# At3g55060 – CAP-gly domain linker in Arabidopsis thaliana

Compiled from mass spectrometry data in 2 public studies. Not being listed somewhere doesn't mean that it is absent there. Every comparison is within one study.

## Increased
  carbon starvation vs control with carbon — Arabidopsis thaliana Col-0 plants — 6.1-fold (n=4)

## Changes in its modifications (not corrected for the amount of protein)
  S63 phosphorylation (AT3G55060): phosphate vs phosphate-starved — Arabidopsis thaliana suspension cell cultures — 7.1-fold higher (n=4)
  S63 phosphorylation (AT3G55060): phosphate vs phosphite — Arabidopsis thaliana suspension cell cultures — 7.8-fold higher (n=3)